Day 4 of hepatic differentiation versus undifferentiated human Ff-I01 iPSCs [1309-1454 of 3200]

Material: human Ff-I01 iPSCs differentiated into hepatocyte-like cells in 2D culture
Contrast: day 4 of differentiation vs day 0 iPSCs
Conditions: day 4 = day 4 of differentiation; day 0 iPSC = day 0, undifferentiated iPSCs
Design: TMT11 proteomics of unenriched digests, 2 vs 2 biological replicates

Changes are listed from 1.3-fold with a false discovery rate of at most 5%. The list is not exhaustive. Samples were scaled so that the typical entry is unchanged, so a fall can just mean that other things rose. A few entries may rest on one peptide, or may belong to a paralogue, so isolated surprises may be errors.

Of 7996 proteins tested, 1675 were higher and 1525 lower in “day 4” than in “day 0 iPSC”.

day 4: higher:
INF2 — 2.3-fold, 2/2 agree
ERO1A — 2.3-fold, 2/2 agree
GNG5 — 2.3-fold, 2/2 agree
MTDH — 2.3-fold, 2/2 agree
ATP13A1 — 2.3-fold, 2/2 agree
BNIP1 — 2.3-fold, 2/2 agree
C1QTNF6 — 2.3-fold, 2/2 agree
VMP1 — 2.3-fold, 2/2 agree
CNTNAP1 — 2.3-fold, 2/2 agree
PLCD1 — 2.3-fold, 2/2 agree
NACC2 — 2.3-fold, 2/2 agree
SPTY2D1 — 2.3-fold, 2/2 agree
ZBTB21 — 2.3-fold, 2/2 agree
C6orf89 — 2.3-fold, 2/2 agree
GSTO1 — 2.3-fold, 2/2 agree
TSPAN31 — 2.3-fold, 2/2 agree
RAB25 — 2.3-fold, 2/2 agree
EML2 — 2.3-fold, 2/2 agree
ALG11 — 2.3-fold, 2/2 agree
SIGMAR1 — 2.3-fold, 2/2 agree
CTSB — 2.3-fold, 2/2 agree
SBDS — 2.3-fold, 2/2 agree
DCAF5 — 2.3-fold, 2/2 agree
SLC25A42 — 2.3-fold, 2/2 agree
STX12 — 2.3-fold, 2/2 agree
RCOR3 — 2.3-fold, 2/2 agree
CLPTM1 — 2.3-fold, 2/2 agree
CNNM4 — 2.3-fold, 2/2 agree
SIL1 — 2.3-fold, 2/2 agree
HIP1R — 2.3-fold, 2/2 agree
ELOVL4 — 2.3-fold, 2/2 agree
DIPK2A — 2.3-fold, 2/2 agree
HS1BP3 — 2.3-fold, 2/2 agree
GXYLT1 — 2.3-fold, 2/2 agree
ZNF525 — 2.3-fold, 2/2 agree
LMAN1 — 2.3-fold, 2/2 agree
FKBP11 — 2.3-fold, 2/2 agree
GRAMD1A — 2.3-fold, 2/2 agree
LHFPL2 — 2.3-fold, 2/2 agree
OCLN — 2.3-fold, 2/2 agree
FBN2 — 2.3-fold, 2/2 agree
EPCAM — 2.3-fold, 2/2 agree
MUSTN1 — 2.3-fold, 2/2 agree
FMO5 — 2.3-fold, 2/2 agree
RBMXL1 — 2.3-fold, 2/2 agree
MAP7D1 — 2.2-fold, 2/2 agree
HACD3 — 2.2-fold, 2/2 agree
ALAD — 2.2-fold, 2/2 agree
TM7SF2 — 2.2-fold, 2/2 agree
CTDNEP1 — 2.2-fold, 2/2 agree
CARMIL2 — 2.2-fold, 2/2 agree
JUP — 2.2-fold, 2/2 agree
CAMLG — 2.2-fold, 2/2 agree
BAD — 2.2-fold, 2/2 agree
EFHD2 — 2.2-fold, 2/2 agree
TRMT10A — 2.2-fold, 2/2 agree
MAN1A2 — 2.2-fold, 2/2 agree
TMEM135 — 2.2-fold, 2/2 agree
SUN1 — 2.2-fold, 2/2 agree
LRRC8E — 2.2-fold, 2/2 agree
TUBB2B — 2.2-fold, 2/2 agree
GID4 — 2.2-fold, 2/2 agree
SULF2 — 2.2-fold, 2/2 agree
NDRG1 — 2.2-fold, 2/2 agree
MAPRE3 — 2.2-fold, 2/2 agree
TFRC — 2.2-fold, 2/2 agree
TMEM200B — 2.2-fold, 2/2 agree
PTDSS1 — 2.2-fold, 2/2 agree
PROS1 — 2.2-fold, 2/2 agree
NFKB2 — 2.2-fold, 2/2 agree
COPG1 — 2.2-fold, 2/2 agree
E7ETU3 — 2.2-fold, 2/2 agree
UTS2 — 2.2-fold, 2/2 agree

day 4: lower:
POLD1 — 1.9-fold, 2/2 agree
BRAT1 — 1.9-fold, 2/2 agree
TNFRSF10B — 1.9-fold, 2/2 agree
USP13 — 1.9-fold, 2/2 agree
NUDT3 — 1.9-fold, 2/2 agree
DCAF1 — 1.9-fold, 2/2 agree
HPS3 — 1.9-fold, 2/2 agree
APPL2 — 1.9-fold, 2/2 agree
RRAS2 — 1.9-fold, 2/2 agree
PJA2 — 1.9-fold, 2/2 agree
SULT1A1 — 1.9-fold, 2/2 agree
FAAP100 — 1.9-fold, 2/2 agree
PTPA — 1.8-fold, 2/2 agree
SIRT1 — 1.8-fold, 2/2 agree
DPH6 — 1.8-fold, 2/2 agree
ITM2C — 1.8-fold, 2/2 agree
SARM1 — 1.8-fold, 2/2 agree
AGAP1 — 1.8-fold, 2/2 agree
HEPH — 1.8-fold, 2/2 agree
ANKIB1 — 1.8-fold, 2/2 agree
TPM1 — 1.8-fold, 2/2 agree
KNTC1 — 1.8-fold, 2/2 agree
PTGFRN — 1.8-fold, 2/2 agree
DICER1 — 1.8-fold, 2/2 agree
KCTD14 — 1.8-fold, 2/2 agree
ALF — 1.8-fold, 2/2 agree
ALDH5A1 — 1.8-fold, 2/2 agree
CAMKMT — 1.8-fold, 2/2 agree
FEZ2 — 1.8-fold, 2/2 agree
IVD — 1.8-fold, 2/2 agree
TMEM106B — 1.8-fold, 2/2 agree
UHRF1BP1 — 1.8-fold, 2/2 agree
AHCYL2 — 1.8-fold, 2/2 agree
UQCC3 — 1.8-fold, 2/2 agree
ACAT1 — 1.8-fold, 2/2 agree
DNAJB11 — 1.8-fold, 2/2 agree
WASF3 — 1.8-fold, 2/2 agree
HEBP1 — 1.8-fold, 2/2 agree
STXBP1 — 1.8-fold, 2/2 agree
ZNF268 — 1.8-fold, 2/2 agree
LXN — 1.8-fold, 2/2 agree
OTUB1 — 1.8-fold, 2/2 agree
PDSS2 — 1.8-fold, 2/2 agree
PAICS — 1.8-fold, 2/2 agree
ZSWIM9 — 1.8-fold, 2/2 agree
WWP2 — 1.8-fold, 2/2 agree
ZWILCH — 1.8-fold, 2/2 agree
ZNF706 — 1.8-fold, 2/2 agree
CASP2 — 1.8-fold, 2/2 agree
NUDT16L1 — 1.8-fold, 2/2 agree
CEP250 — 1.8-fold, 2/2 agree
SPECC1 — 1.8-fold, 2/2 agree
PIBF1 — 1.8-fold, 2/2 agree
IPO4 — 1.8-fold, 2/2 agree
PAFAH1B3 — 1.8-fold, 2/2 agree
MTERF3 — 1.8-fold, 2/2 agree
E2F6 — 1.8-fold, 2/2 agree
CSDE1 — 1.8-fold, 2/2 agree
NDUFAF7 — 1.8-fold, 2/2 agree
ATXN3 — 1.8-fold, 2/2 agree
ATIC — 1.8-fold, 2/2 agree
PFN2 — 1.8-fold, 2/2 agree
MAP2K6 — 1.8-fold, 2/2 agree
CLNS1A — 1.8-fold, 2/2 agree
MGME1 — 1.8-fold, 2/2 agree
IFT57 — 1.8-fold, 2/2 agree
EIF1B — 1.8-fold, 2/2 agree
TTI1 — 1.8-fold, 2/2 agree
HERC2 — 1.8-fold, 2/2 agree
CHKB — 1.8-fold, 2/2 agree
DNAAF2 — 1.8-fold, 2/2 agree
SACS — 1.8-fold, 2/2 agree
NYNRIN — 1.8-fold, 2/2 agree